Title: Tctp – Translationally-controlled tumor protein homolog in Drosophila melanogaster

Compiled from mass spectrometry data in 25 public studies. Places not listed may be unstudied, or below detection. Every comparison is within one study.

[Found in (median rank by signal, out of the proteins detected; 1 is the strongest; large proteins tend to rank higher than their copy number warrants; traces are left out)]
embryo  rank 27 of 1600 (1 study)
prepupa  rank 84 of 6900 (1 study)
S2R+ cells  rank 93 of 4200 (1 study)
preblastoderm embryo extract  rank 98 of 2500 (1 study)
S2 cells  rank 76 of 1400 (1 study)
S2 cells (Drosophila melanogaster with Cricket paralysis virus)  rank 58 of 750 (2 studies, 52 to 65)
larva  rank 190 of 5100 (2 studies, 79 to 300)
midgut  rank 180 of 1400 (3 studies, 110 to 190)
testis  rank 380 of 5700 (1 study)
flight muscle  rank 280 of 2200 (1 study)
whole body  rank 440 of 3100 (3 studies, 200 to 440)
head  rank 580 of 4600 (4 studies, 460 to 690)
male accessory gland  rank 460 of 1500 (1 study)
trachea  rank 340 of 700 (1 study)
female reproductive tract  rank 820 of 1700 (1 study)

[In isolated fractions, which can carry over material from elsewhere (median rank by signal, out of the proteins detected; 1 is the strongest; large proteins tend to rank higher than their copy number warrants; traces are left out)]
L2-4 cells, cytoplasm  rank 7 of 3300 (1 study)
L2-4 cells, membranes  rank 24 of 3900 (1 study)
L2-4 cells, soluble nuclear extract  rank 31 of 3800 (1 study)
L2-4 cells, chromatin  rank 42 of 3400 (1 study)
L2-4 cells, final pellet  rank 180 of 3300 (1 study)
Kc167 cells, nucleus  rank 250 of 3600 (1 study)
embryo, nuclear matrix  rank 170 of 1300 (1 study)
brain, mitochondria  rank 290 of 2000 (1 study)

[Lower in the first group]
fat body of third instar Drosophila melanogaster larvae | POLγ exonuclease-deficient mtDNA mutator vs tamas wild-type control | 1.6× (n=4)
dissected guts of adult male Drosophila melanogaster | P. entomophila infection (6 h) vs uninfected | 1.6× (n=5)

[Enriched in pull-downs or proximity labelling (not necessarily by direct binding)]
oligo-dT polyA+ RNA pull-downs from Drosophila S2 cells | formaldehyde crosslinked vs non-crosslinked | 11× (n=3)